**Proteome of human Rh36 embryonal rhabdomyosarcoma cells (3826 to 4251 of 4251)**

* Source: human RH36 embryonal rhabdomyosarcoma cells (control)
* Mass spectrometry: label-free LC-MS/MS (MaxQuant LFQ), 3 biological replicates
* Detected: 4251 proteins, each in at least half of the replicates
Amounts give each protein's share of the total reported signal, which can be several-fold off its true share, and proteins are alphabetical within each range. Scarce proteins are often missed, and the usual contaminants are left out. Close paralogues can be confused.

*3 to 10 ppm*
* AAGAB – Alpha- and gamma-adaptin-binding protein p34 [Q6PD74]
* ADPRS – ADP-ribosylhydrolase ARH3 [Q9NX46]
* AFDN – Afadin [P55196]
* AIDA – Axin interactor, dorsalization-associated protein [Q96BJ3]
* ALG11 – GDP-Man:Man(3)GlcNAc(2)-PP-Dol alpha-1,2-mannosyltransferase [Q2TAA5]
* ALG3 – Dol-P-Man:Man(5)GlcNAc(2)-PP-Dol alpha-1,3-mannosyltransferase [Q92685]
* AMFR – E3 ubiquitin-protein ligase AMFR [Q9UKV5]
* APAF1 – Apoptotic protease-activating factor 1 [O14727]
* APEH – Acylamino-acid-releasing enzyme [P13798]
* APIP – Methylthioribulose-1-phosphate dehydratase [Q96GX9]
* ARHGEF6 – Rho guanine nucleotide exchange factor 6 [Q15052]
* ARID3A – AT-rich interactive domain-containing protein 3A [Q99856]
* ARMC8 – Armadillo repeat-containing protein 8 [Q8IUR7]
* ARMT1 – Damage-control phosphatase ARMT1 [Q9H993]
* ATG3 – Ubiquitin-like-conjugating enzyme ATG3 [Q9NT62]
* ATP5MF – ATP synthase F(0) complex subunit f, mitochondrial [P56134]
* BAD – Bcl2-associated agonist of cell death [Q92934]
* BBX – HMG box transcription factor BBX [Q8WY36]
* BCAR1 – Breast cancer anti-estrogen resistance protein 1 [P56945]
* BLM – RecQ-like DNA helicase BLM [P54132]
* BOD1L1 – Biorientation of chromosomes in cell division protein 1-like 1 [Q8NFC6]
* BRD8 – Bromodomain-containing protein 8 [Q9H0E9]
* C19orf53 – Leydig cell tumor 10 kDa protein homolog [Q9UNZ5]
* C5orf24 – UPF0461 protein C5orf24 [Q7Z6I8]
* CASP7 – Caspase-7 [P55210]
* CBLL1 – E3 ubiquitin-protein ligase Hakai [Q75N03]
* CBR4 – 3-oxoacyl-[acyl-carrier-protein] reductase [Q8N4T8]
* CCDC137 – Coiled-coil domain-containing protein 137 [Q6PK04]
* CCNK – Cyclin-K [O75909]
* CCNL1 – Cyclin-L1 [Q9UK58]
* CD2AP – CD2-associated protein [Q9Y5K6]
* CD320 – CD320 antigen [Q9NPF0]
* CD36 – Platelet glycoprotein 4 [P16671]
* CDC16 – Cell division cycle protein 16 homolog [Q13042]
* CDC26 – Anaphase-promoting complex subunit CDC26 [Q8NHZ8]
* CDC27 – Cell division cycle protein 27 homolog [P30260]
* CENPA – Histone H3-like centromeric protein A [P49450]
* CENPP – Centromere protein P [Q6IPU0]
* CENPU – Centromere protein U [Q71F23]
* CEP55 – Centrosomal protein of 55 kDa [Q53EZ4]
* CGGBP1 – CGG triplet repeat-binding protein 1 [Q9UFW8]
* CHMP2B – Charged multivesicular body protein 2b [Q9UQN3]
* CLP1 – Polyribonucleotide 5'-hydroxyl-kinase Clp1 [Q92989]
* CLU – Clusterin [P10909]
* CMC4 – Cx9C motif-containing protein 4 [P56277]
* CMTR1 – Cap-specific mRNA (nucleoside-2'-O-)-methyltransferase 1 [Q8N1G2]
* CNOT7 – CCR4-NOT transcription complex subunit 7 [Q9UIV1]
* COL1A2 – Collagen alpha-2(I) chain [P08123]
* COPS5 – COP9 signalosome complex subunit 5 [Q92905]
* COQ7 – NADPH-dependent 3-demethoxyubiquinone 3-hydroxylase, mitochondrial [Q99807]
* CPOX – Oxygen-dependent coproporphyrinogen-III oxidase, mitochondrial [P36551]
* CPVL – Probable serine carboxypeptidase CPVL [Q9H3G5]
* CREBBP – CREB-binding protein [Q92793]
* CSNK1G2/CSNK1G3 – Casein kinase I isoform gamma-2 [P78368]
* CTPS2 – CTP synthase 2 [Q9NRF8]
* CUSTOS – Protein CUSTOS [Q96C57]
* CWC27 – Spliceosome-associated protein CWC27 homolog [Q6UX04]
* CYBC1 – Cytochrome b-245 chaperone 1 [Q9BQA9]
* CYP27A1 – Sterol 26-hydroxylase, mitochondrial [Q02318]
* DCP1A – mRNA-decapping enzyme 1A [Q9NPI6]
* DGLUCY – D-glutamate cyclase, mitochondrial [Q7Z3D6]
* DHX57 – Putative ATP-dependent RNA helicase DHX57 [Q6P158]
* DNAJC9 – DnaJ homolog subfamily C member 9 [Q8WXX5]
* ENO3 – Beta-enolase [P13929]
* ENSA – Alpha-endosulfine [O43768]
* EP300 – Histone acetyltransferase p300 [Q09472]
* EPHA7 – Ephrin type-A receptor 7 [Q15375]
* EPHB3 – Ephrin type-B receptor 3 [P54753]
* FAM177A1 – Protein FAM177A1 [Q8N128]
* FANCI – Fanconi anemia group I protein [Q9NVI1]
* FRMD3 – FERM domain-containing protein 3 [A2A2Y4]
* GALNT14 – Polypeptide N-acetylgalactosaminyltransferase 14 [Q96FL9]
* GATAD1 – GATA zinc finger domain-containing protein 1 [Q8WUU5]
* GIPC1 – PDZ domain-containing protein GIPC1 [O14908]
* GK/GK3 – Glycerol kinase [P32189]
* GLCE – D-glucuronyl C5-epimerase [O94923]
* GLMN – Glomulin [Q92990]
* GLT8D1 – Glycosyltransferase 8 domain-containing protein 1 [Q68CQ7]
* GNPDA2 – Glucosamine-6-phosphate deaminase 2 [Q8TDQ7]
* GPALPP1 – GPALPP motifs-containing protein 1 [Q8IXQ4]
* GPATCH11 – G patch domain-containing protein 11 [Q8N954]
* GPATCH4 – G patch domain-containing protein 4 [Q5T3I0]
* GSTM1 – Glutathione S-transferase Mu 1 [P09488]
* GTF2E1 – General transcription factor IIE subunit 1 [P29083]
* GTF2H1 – General transcription factor IIH subunit 1 [P32780]
* GTF2H5 – General transcription factor IIH subunit 5 [Q6ZYL4]
* GUF1 – Translation factor GUF1, mitochondrial [Q8N442]
* HDAC3 – Histone deacetylase 3 [O15379]
* HIF1AN – Hypoxia-inducible factor 1-alpha inhibitor [Q9NWT6]
* HMOX1 – Heme oxygenase 1 [P09601]
* HSCB – Iron-sulfur cluster co-chaperone protein HscB [Q8IWL3]
* IBA57 – Iron-sulfur cluster assembly factor IBA57, mitochondrial [Q5T440]
* IDI1 – Isopentenyl-diphosphate Delta-isomerase 1 [Q13907]
* IFIT3 – Interferon-induced protein with tetratricopeptide repeats 3 [O14879]
* INO80 – Chromatin-remodeling ATPase INO80 [Q9ULG1]
* IRF2BP1 – Interferon regulatory factor 2-binding protein 1 [Q8IU81]
* ITIH5 – Inter-alpha-trypsin inhibitor heavy chain H5 [Q86UX2]
* KEAP1 – Kelch-like ECH-associated protein 1 [Q14145]
* KIAA1217 – Sickle tail protein homolog [Q5T5P2]
* KIF3A – Kinesin-like protein KIF3A [Q9Y496]
* KIF5C – Kinesin heavy chain isoform 5C [O60282]
* KIRREL1 – Kin of IRRE-like protein 1 [Q96J84]
* KRAS – GTPase KRas [P01116]
* KYAT3 – Kynurenine--oxoglutarate transaminase 3 [Q6YP21]
* LAMTOR4 – Ragulator complex protein LAMTOR4 [Q0VGL1]
* LDB1/LDB2 – LIM domain-binding protein 1 [Q86U70]
* LDLR – Low-density lipoprotein receptor [P01130]
* LETMD1 – LETM1 domain-containing protein 1 [Q6P1Q0]
* LIMCH1 – LIM and calponin homology domains-containing protein 1 [Q9UPQ0]
* LOXL2 – Lysyl oxidase homolog 2 [Q9Y4K0]
* LPGAT1 – Acyl-CoA:lysophosphatidylglycerol acyltransferase 1 [Q92604]
* LRRC1 – Leucine-rich repeat-containing protein 1 [Q9BTT6]
* LRSAM1 – E3 ubiquitin-protein ligase LRSAM1 [Q6UWE0]
* LSM1 – U6 snRNA-associated Sm-like protein LSm1 [O15116]
* LUZP1 – Leucine zipper protein 1 [Q86V48]
* LYPLAL1 – Lysophospholipase-like protein 1 [Q5VWZ2]
* MAFF – Transcription factor MafF [Q9ULX9]
* MAMDC2 – MAM domain-containing protein 2 [Q7Z304]
* MDK – Midkine [P21741]
* MED17 – Mediator of RNA polymerase II transcription subunit 17 [Q9NVC6]
* MED6 – Mediator of RNA polymerase II transcription subunit 6 [O75586]
* MEF2D – Myocyte-specific enhancer factor 2D [Q14814]
* MELTF – Melanotransferrin [P08582]
* METTL17 – Ribosome assembly protein METTL17, mitochondrial [Q9H7H0]
* METTL3 – N(6)-adenosine-methyltransferase catalytic subunit METTL3 [Q86U44]
* MLH1 – DNA mismatch repair protein Mlh1 [P40692]
* MLIP – Muscular LMNA-interacting protein [Q5VWP3]
* MON2 – Protein MON2 homolog [Q7Z3U7]
* MORC2 – ATPase MORC2 [Q9Y6X9]
* MPV17L2 – Mpv17-like protein 2 [Q567V2]
* MRM1 – rRNA methyltransferase 1, mitochondrial [Q6IN84]
* MT2A/MT1X/MT1G – Metallothionein-2 [P02795]
* MTERF1 – Transcription termination factor 1, mitochondrial [Q99551]
* MXRA8 – Matrix remodeling-associated protein 8 [Q9BRK3]
* MYO18A – Unconventional myosin-XVIIIa [Q92614]
* NBN – Nibrin [O60934]
* NDUFA11 – NADH dehydrogenase [ubiquinone] 1 alpha subcomplex subunit 11 [Q86Y39]
* NDUFAF5 – Arginine-hydroxylase NDUFAF5, mitochondrial [Q5TEU4]
* NEMF – Ribosome quality control complex subunit NEMF [O60524]
* NHERF1 – Na(+)/H(+) exchange regulatory cofactor NHE-RF1 [O14745]
* NHLRC2 – NHL repeat-containing protein 2 [Q8NBF2]
* NME6 – Nucleoside diphosphate kinase 6 [O75414]
* NOTCH3 – Neurogenic locus notch homolog protein 3 [Q9UM47]
* NR2F2 – COUP transcription factor 2 [P24468]
* NT5DC1 – 5'-nucleotidase domain-containing protein 1 [Q5TFE4]
* NT5DC3 – 5'-nucleotidase domain-containing protein 3 [Q86UY8]
* OGFOD3 – 2-oxoglutarate and iron-dependent oxygenase domain-containing protein 3 [Q6PK18]
* ORMDL3 – ORM1-like protein 3 [Q8N138]
* PAPOLA – Poly(A) polymerase alpha [P51003]
* PARVB – Beta-parvin [Q9HBI1]
* PAXIP1 – PAX-interacting protein 1 [Q6ZW49]
* PCDH7 – Protocadherin-7 [O60245]
* PCYT1A – Choline-phosphate cytidylyltransferase A [P49585]
* PDCL3 – Phosducin-like protein 3 [Q9H2J4]
* PDK2 – [Pyruvate dehydrogenase (acetyl-transferring)] kinase isozyme 2, mitochondrial [Q15119]
* PDSS2 – All trans-polyprenyl-diphosphate synthase PDSS2 [Q86YH6]
* PGP – Glycerol-3-phosphate phosphatase [A6NDG6]
* PHF10 – PHD finger protein 10 [Q8WUB8]
* PHF14 – PHD finger protein 14 [O94880]
* PHRF1 – PHD and RING finger domain-containing protein 1 [Q9P1Y6]
* PI4K2B – Phosphatidylinositol 4-kinase type 2-beta [Q8TCG2]
* PI4KA – Phosphatidylinositol 4-kinase alpha [P42356]
* PINX1/SOX7 – PIN2/TERF1-interacting telomerase inhibitor 1 [Q96BK5]
* PITPNM3 – Membrane-associated phosphatidylinositol transfer protein 3 [Q9BZ71]
* PNKP – Bifunctional polynucleotide phosphatase/kinase [Q96T60]
* POLA1 – DNA polymerase alpha catalytic subunit [P09884]
* POLR2J/POLR2J3/POLR2J2 – DNA-directed RNA polymerase II subunit RPB11-a [P52435]
* POMGNT1 – Protein O-linked-mannose beta-1,2-N-acetylglucosaminyltransferase 1 [Q8WZA1]
* PPP1R12C – Protein phosphatase 1 regulatory subunit 12C [Q9BZL4]
* PPP1R8 – Nuclear inhibitor of protein phosphatase 1 [Q12972]
* PPP4R1 – Serine/threonine-protein phosphatase 4 regulatory subunit 1 [Q8TF05]
* PRKAR1B – cAMP-dependent protein kinase type I-beta regulatory subunit [P31321]
* PTPA – Serine/threonine-protein phosphatase 2A activator [Q15257]
* PTPRD – Receptor-type tyrosine-protein phosphatase delta [P23468]
* PYCARD – Apoptosis-associated speck-like protein containing a CARD [Q9ULZ3]
* QPRT – Nicotinate-nucleotide pyrophosphorylase [carboxylating] [Q15274]
* RAB27A – Ras-related protein Rab-27A [P51159]
* RAB43 – Ras-related protein Rab-43 [Q86YS6]
* RAB6B – Ras-related protein Rab-6B [Q9NRW1]
* RAD23A – UV excision repair protein RAD23 homolog A [P54725]
* RBFA – Putative ribosome-binding factor A, mitochondrial [Q8N0V3]
* RBMX2 – RNA-binding motif protein, X-linked 2 [Q9Y388]
* RBP1 – Retinol-binding protein 1 [P09455]
* RELL1 – RELT-like protein 1 [Q8IUW5]
* RGMB – Repulsive guidance molecule B [Q6NW40]
* RMND5A – E3 ubiquitin-protein transferase RMND5A [Q9H871]
* RNF213 – E3 ubiquitin-protein ligase RNF213 [Q63HN8]
* ROCK1 – Rho-associated protein kinase 1 [Q13464]
* RPIA – Ribose-5-phosphate isomerase [P49247]
* RPP40 – Ribonuclease P protein subunit p40 [O75818]
* RPS6KA5 – Ribosomal protein S6 kinase alpha-5 [O75582]
* RRAGC/RRAGD – Ras-related GTP-binding protein C [Q9HB90]
* RRP36/ING2 – Ribosomal RNA processing protein 36 homolog [Q96EU6]
* RYR1 – Ryanodine receptor 1 [P21817]
* SCD5 – Stearoyl-CoA desaturase 5 [Q86SK9]
* SEMA3A – Semaphorin-3A [Q14563]
* SEMA7A – Semaphorin-7A [O75326]
* SEPTIN6 – Septin-6 [Q14141]
* SEPTIN8 – Septin-8 [Q92599]
* SERF2 – Small EDRK-rich factor 2 [P84101]
* SERPINB6 – Serpin B6 [P35237]
* SGCB – Beta-sarcoglycan [Q16585]
* SIX4 – Homeobox protein SIX4 [Q9UIU6]
* SLC11A2 – Natural resistance-associated macrophage protein 2 [P49281]
* SLC12A4 – Solute carrier family 12 member 4 [Q9UP95]
* SLC12A7 – Solute carrier family 12 member 7 [Q9Y666]
* SLC1A4 – Neutral amino acid transporter A [P43007]
* SLC25A10 – Mitochondrial dicarboxylate carrier [Q9UBX3]
* SLC30A1 – Proton-coupled zinc antiporter SLC30A1 [Q9Y6M5]
* SLC9A1 – Sodium/hydrogen exchanger 1 [P19634]
* SLFN5 – Schlafen family member 5 [Q08AF3]
* SLU7 – Pre-mRNA-splicing factor SLU7 [O95391]
* SMARCAL1 – SWI/SNF-related matrix-associated actin-dependent regulator of chromatin subfamily A-like protein 1 [Q9NZC9]
* SNX27 – Sorting nexin-27 [Q96L92]
* SNX5 – Sorting nexin-5 [Q9Y5X3]
* SOX8 – Transcription factor SOX-8 [P57073]
* SPAG7 – Sperm-associated antigen 7 [O75391]
* SPC25 – Kinetochore protein Spc25 [Q9HBM1]
* SPRY1 – Protein sprouty homolog 1 [O43609]
* STAT2 – Signal transducer and activator of transcription 2 [P52630]
* STAT5B – Signal transducer and activator of transcription 5B [P51692]
* STEEP1 – STING ER exit protein [Q9H5V9]
* STRIP1 – Striatin-interacting protein 1 [Q5VSL9]
* STX16 – Syntaxin-16 [O14662]
* SULF1 – Extracellular sulfatase Sulf-1 [Q8IWU6]
* TACC1 – Transforming acidic coiled-coil-containing protein 1 [O75410]
* TAF1 – Transcription initiation factor TFIID subunit 1 [P21675]
* TBCD – Tubulin-specific chaperone D [Q9BTW9]
* TBCE – Tubulin-specific chaperone E [Q15813]
* THBS1 – Thrombospondin-1 [P07996]
* TIMELESS – Protein timeless homolog [Q9UNS1]
* TLCD4 – TLC domain-containing protein 4 [Q96MV1]
* TMEM263 – Transmembrane protein 263 [Q8WUH6]
* TMEM59 – Transmembrane protein 59 [Q9BXS4]
* TMEM68 – DGAT1/2-independent enzyme synthesizing storage lipids [Q96MH6]
* TRIM24 – Transcription intermediary factor 1-alpha [O15164]
* TRIP6 – Thyroid receptor-interacting protein 6 [Q15654]
* TSPAN9 – Tetraspanin-9 [O75954]
* TTC7B – Tetratricopeptide repeat protein 7B [Q86TV6]
* TXNDC16 – Thioredoxin domain-containing protein 16 [Q9P2K2]
* UBE3A – Ubiquitin-protein ligase E3A [Q05086]
* UBIAD1 – UbiA prenyltransferase domain-containing protein 1 [Q9Y5Z9]
* UBQLN2 – Ubiquilin-2 [Q9UHD9]
* UBR7 – Putative E3 ubiquitin-protein ligase UBR7 [Q8N806]
* UFD1 – Ubiquitin recognition factor in ER-associated degradation protein 1 [Q92890]
* USP15 – Ubiquitin carboxyl-terminal hydrolase 15 [Q9Y4E8]
* USP24 – Ubiquitin carboxyl-terminal hydrolase 24 [Q9UPU5]
* UXT – Protein UXT [Q9UBK9]
* VAC14 – Protein VAC14 homolog [Q08AM6]
* VPS11 – Vacuolar protein sorting-associated protein 11 homolog [Q9H270]
* VPS33A – Vacuolar protein sorting-associated protein 33A [Q96AX1]
* WDR76 – WD repeat-containing protein 76 [Q9H967]
* WNK1 – Serine/threonine-protein kinase WNK1 [Q9H4A3]
* ZBTB20 – Zinc finger and BTB domain-containing protein 20 [Q9HC78]
* ZNF148 – Zinc finger protein 148 [Q9UQR1]
* ZNF281 – Zinc finger protein 281 [Q9Y2X9]
* ZNF579 – Zinc finger protein 579 [Q8NAF0]
* ZNF668 – Zinc finger protein 668 [Q96K58]
* ZNF830 – Zinc finger protein 830 [Q96NB3]
* ZPR1 – Zinc finger protein ZPR1 [O75312]

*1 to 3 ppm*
* ACP6 – Lysophosphatidic acid phosphatase type 6 [Q9NPH0]
* ADIRF – Adipogenesis regulatory factor [Q15847]
* AFG2A – ATPase family gene 2 protein homolog A [Q8NB90]
* ALCAM – CD166 antigen [Q13740]
* ALG12 – Dol-P-Man:Man(7)GlcNAc(2)-PP-Dol alpha-1,6-mannosyltransferase [Q9BV10]
* ANPEP – Aminopeptidase N [P15144]
* ARFGAP1 – ADP-ribosylation factor GTPase-activating protein 1 [Q8N6T3]
* ARFGEF1 – Brefeldin A-inhibited guanine nucleotide-exchange protein 1 [Q9Y6D6]
* ARFRP1 – ADP-ribosylation factor-related protein 1 [Q13795]
* ATP1A2 – Sodium/potassium-transporting ATPase subunit alpha-2 [P50993]
* B4GALNT1 – Beta-1,4 N-acetylgalactosaminyltransferase 1 [Q00973]
* BRI3BP – BRI3-binding protein [Q8WY22]
* C11orf68 – UPF0696 protein C11orf68 [Q9H3H3]
* CC2D1A – Coiled-coil and C2 domain-containing protein 1A [Q6P1N0]
* CCDC117 – Coiled-coil domain-containing protein 117 [Q8IWD4]
* CDCP1 – CUB domain-containing protein 1 [Q9H5V8]
* CDKN1A – Cyclin-dependent kinase inhibitor 1 [P38936]
* CDYL – Chromodomain Y-like protein [Q9Y232]
* CGAS – Cyclic GMP-AMP synthase [Q8N884]
* CNOT4 – CCR4-NOT transcription complex subunit 4 [O95628]
* CST3 – Cystatin-C [P01034]
* DCTD – Deoxycytidylate deaminase [P32321]
* DERA – Deoxyribose-phosphate aldolase [Q9Y315]
* DIPK2A – Divergent protein kinase domain 2A [Q8NDZ4]
* DNLZ – DNL-type zinc finger protein [Q5SXM8]
* DSN1 – Kinetochore-associated protein DSN1 homolog [Q9H410]
* DSP – Desmoplakin [P15924]
* ELP3 – Elongator complex protein 3 [Q9H9T3]
* EXOC7 – Exocyst complex component 7 [Q9UPT5]
* FBN1 – Fibrillin-1 [P35555]
* FBXO11 – F-box only protein 11 [Q86XK2]
* FBXO7 – F-box only protein 7 [Q9Y3I1]
* FDX2 – Ferredoxin-2, mitochondrial [Q6P4F2]
* FLNB – Filamin-B [O75369]
* GET1 – Guided entry of tail-anchored proteins factor 1 [O00258]
* GGCT – Gamma-glutamylcyclotransferase [O75223]
* GGT7 – Glutathione hydrolase 7 [Q9UJ14]
* GINS1 – DNA replication complex GINS protein PSF1 [Q14691]
* GLT8D2 – Glycosyltransferase 8 domain-containing protein 2 [Q9H1C3]
* GM2A – Ganglioside GM2 activator [P17900]
* GMPR2 – GMP reductase 2 [Q9P2T1]
* GNPNAT1 – Glucosamine 6-phosphate N-acetyltransferase [Q96EK6]
* GPR180 – Integral membrane protein GPR180 [Q86V85]
* GRK2 – Beta-adrenergic receptor kinase 1 [P25098]
* GRPEL2 – GrpE protein homolog 2, mitochondrial [Q8TAA5]
* HERC2 – E3 ubiquitin-protein ligase HERC2 [O95714]
* HERC4 – Probable E3 ubiquitin-protein ligase HERC4 [Q5GLZ8]
* HMBS – Porphobilinogen deaminase [P08397]
* HMGN3 – High mobility group nucleosome-binding domain-containing protein 3 [Q15651]
* HOOK3 – Protein Hook homolog 3 [Q86VS8]
* IDE – Insulin-degrading enzyme [P14735]
* IFT25 – Intraflagellar transport protein 25 homolog [Q9Y547]
* IL1RAP – Interleukin-1 receptor accessory protein [Q9NPH3]
* IMPA1 – Inositol monophosphatase 1 [P29218]
* INPPL1 – Phosphatidylinositol 3,4,5-trisphosphate 5-phosphatase 2 [O15357]
* ITGA3 – Integrin alpha-3 [P26006]
* KCTD12 – BTB/POZ domain-containing protein KCTD12 [Q96CX2]
* KDM5A – Lysine-specific demethylase 5A [P29375]
* KIN – DNA/RNA-binding protein KIN17 [O60870]
* LCMT2 – tRNA wybutosine-synthesizing protein 4 [O60294]
* LENG8 – Leukocyte receptor cluster member 8 [Q96PV6]
* LRRTM3 – Leucine-rich repeat transmembrane neuronal protein 3 [Q86VH5]
* LYPLA2 – Acyl-protein thioesterase 2 [O95372]
* MAPK3 – Mitogen-activated protein kinase 3 [P27361]
* MARCHF6 – E3 ubiquitin-protein ligase MARCHF6 [O60337]
* MAX – Protein max [P61244]
* MBLAC2 – Acyl-coenzyme A thioesterase MBLAC2 [Q68D91]
* MED4 – Mediator of RNA polymerase II transcription subunit 4 [Q9NPJ6]
* MED8 – Mediator of RNA polymerase II transcription subunit 8 [Q96G25]
* METTL16 – RNA N(6)-adenosine-methyltransferase METTL16 [Q86W50]
* METTL9 – Protein-L-histidine N-pros-methyltransferase [Q9H1A3]
* MICAL2 – [F-actin]-monooxygenase MICAL2 [O94851]
* MIEF1 – Mitochondrial dynamics protein MIEF1 [Q9NQG6]
* MLLT1 – Protein ENL [Q03111]
* MLLT11 – Protein AF1q [Q13015]
* MMAA – Methylmalonic aciduria type A protein, mitochondrial [Q8IVH4]
* MSC – Musculin [O60682]
* MYLK – Myosin light chain kinase, smooth muscle [Q15746]
* MYO18B – Unconventional myosin-XVIIIb [Q8IUG5]
* NIPSNAP3A – Protein NipSnap homolog 3A [Q9UFN0]
* NIT2 – Omega-amidase NIT2 [Q9NQR4]
* NKAP/NKAPL – NF-kappa-B-activating protein [Q8N5F7]
* NKTR – NK-tumor recognition protein [P30414]
* NRP1 – Neuropilin-1 [O14786]
* NSL1 – Kinetochore-associated protein NSL1 homolog [Q96IY1]
* NVL – Nuclear valosin-containing protein-like [O15381]
* OASL – 2'-5'-oligoadenylate synthase-like protein [Q15646]
* OVCA2 – Esterase OVCA2 [Q8WZ82]
* OXSR1 – Serine/threonine-protein kinase OSR1 [O95747]
* PDK3 – [Pyruvate dehydrogenase (acetyl-transferring)] kinase isozyme 3, mitochondrial [Q15120]
* PEX1 – Peroxisomal ATPase PEX1 [O43933]
* PIK3C2A – Phosphatidylinositol 4-phosphate 3-kinase C2 domain-containing subunit alpha [O00443]
* PIPOX – Peroxisomal sarcosine oxidase [Q9P0Z9]
* PKD2 – Polycystin-2 [Q13563]
* PLAA – Phospholipase A-2-activating protein [Q9Y263]
* PLCB3 – 1-phosphatidylinositol 4,5-bisphosphate phosphodiesterase beta-3 [Q01970]
* PLCB4 – 1-phosphatidylinositol 4,5-bisphosphate phosphodiesterase beta-4 [Q15147]
* PMF1 – Polyamine-modulated factor 1 [Q6P1K2]
* PMVK – Phosphomevalonate kinase [Q15126]
* PPM1L – Protein phosphatase 1L [Q5SGD2]
* PRDM12 – PR domain zinc finger protein 12 [Q9H4Q4]
* PRDM2 – PR domain zinc finger protein 2 [Q13029]
* PRPSAP1 – Phosphoribosyl pyrophosphate synthase-associated protein 1 [Q14558]
* RABAC1 – Prenylated Rab acceptor protein 1 [Q9UI14]
* RANBP9 – Ran-binding protein 9 [Q96S59]
* RECK – Reversion-inducing cysteine-rich protein with Kazal motifs [O95980]
* RNASEH1 – Ribonuclease H1 [O60930]
* RPAP1 – RNA polymerase II-associated protein 1 [Q9BWH6]
* SEC24A – Protein transport protein Sec24A [O95486]
* SEC24B – Protein transport protein Sec24B [O95487]
* SERPINI1 – Neuroserpin [Q99574]
* SETD2 – Histone-lysine N-methyltransferase SETD2 [Q9BYW2]
* SH3GLB2 – Endophilin-B2 [Q9NR46]
* SHC1 – SHC-transforming protein 1 [P29353]
* SHMT1 – Serine hydroxymethyltransferase, cytosolic [P34896]
* SIN3B – Paired amphipathic helix protein Sin3b [O75182]
* SLC25A46 – Mitochondrial outer membrane protein SLC25A46 [Q96AG3]
* SLC25A51/SLC25A52 – Mitochondrial nicotinamide adenine dinucleotide transporter SLC25A51 [Q9H1U9]
* SLC30A9 – Proton-coupled zinc antiporter SLC30A9, mitochondrial [Q6PML9]
* SLC7A7 – Y+L amino acid transporter 1 [Q9UM01]
* SMARCAD1 – SWI/SNF-related matrix-associated actin-dependent regulator of chromatin subfamily A containing DEAD/H box 1 [Q9H4L7]
* SNX1 – Sorting nexin-1 [Q13596]
* SOS1 – Son of sevenless homolog 1 [Q07889]
* SPATS2 – Spermatogenesis-associated serine-rich protein 2 [Q86XZ4]
* SPG21 – Maspardin [Q9NZD8]
* ST6GALNAC4 – Alpha-N-acetyl-neuraminyl-2,3-beta-galactosyl-1,3-N-acetyl-galactosaminide alpha-2,6-sialyltransferase [Q9H4F1]
* TACC2 – Transforming acidic coiled-coil-containing protein 2 [O95359]
* TAGLN – Transgelin [Q01995]
* TCF20 – Transcription factor 20 [Q9UGU0]
* TCIRG1 – V-type proton ATPase 116 kDa subunit a 3 [Q13488]
* TGFBR1 – TGF-beta receptor type-1 [P36897]
* TIMM22 – Mitochondrial import inner membrane translocase subunit Tim22 [Q9Y584]
* TMBIM6 – Bax inhibitor 1 [F8VR05]
* TMEM168 – Transmembrane protein 168 [Q9H0V1]
* TMEM181 – Transmembrane protein 181 [Q9P2C4]
* TMPPE – Transmembrane protein with metallophosphoesterase domain [Q6ZT21]
* TOP3A – DNA topoisomerase 3-alpha [Q13472]
* TRAM2 – Translocating chain-associated membrane protein 2 [Q15035]
* TRIM22 – E3 ubiquitin-protein ligase TRIM22 [Q8IYM9]
* TRMT2A – tRNA (uracil-5-)-methyltransferase homolog A [Q8IZ69]
* TTC17 – Tetratricopeptide repeat protein 17 [Q96AE7]
* TTC4 – Tetratricopeptide repeat protein 4 [O95801]
* UBE2J2 – Ubiquitin-conjugating enzyme E2 J2 [Q8N2K1]
* UBL7 – Ubiquitin-like protein 7 [Q96S82]
* UPF3B – Regulator of nonsense transcripts 3B [Q9BZI7]
* UQCC1 – Ubiquinol-cytochrome c reductase complex assembly factor 1 [Q9NVA1]
* USP11 – Ubiquitin carboxyl-terminal hydrolase 11 [P51784]
* VPS13C – Intermembrane lipid transfer protein VPS13C [Q709C8]
* VPS37B – Vacuolar protein sorting-associated protein 37B [Q9H9H4]
* VPS53 – Vacuolar protein sorting-associated protein 53 homolog [Q5VIR6]
* WASHC5 – WASH complex subunit 5 [Q12768]
* XRN1 – 5'-3' exoribonuclease 1 [Q8IZH2]
* ZC3H8 – Zinc finger CCCH domain-containing protein 8 [Q8N5P1]
* ZDHHC5 – Palmitoyltransferase ZDHHC5 [Q9C0B5]
* ZEB1 – Zinc finger E-box-binding homeobox 1 [P37275]
* ZKSCAN7/ZNF19 – Zinc finger protein with KRAB and SCAN domains 7 [Q9P0L1]
* ZNF217 – Zinc finger protein 217 [O75362]
* ZNF664 – Zinc finger protein 664 [Q8N3J9]

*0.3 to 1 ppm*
* CD109 – CD109 antigen [Q6YHK3]
* DOLK – Dolichol kinase [Q9UPQ8]
* ENPP1 – Ectonucleotide pyrophosphatase/phosphodiesterase family member 1 [P22413]
* H1-5 – Histone H1.5 [P16401]
* KIF1C – Kinesin-like protein KIF1C [O43896]
* RBM33 – RNA-binding protein 33 [Q96EV2]

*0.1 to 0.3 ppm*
* HERC5 – E3 ISG15--protein ligase HERC5 [Q9UII4]
* ZNF771 – Zinc finger protein 771 [Q7L3S4]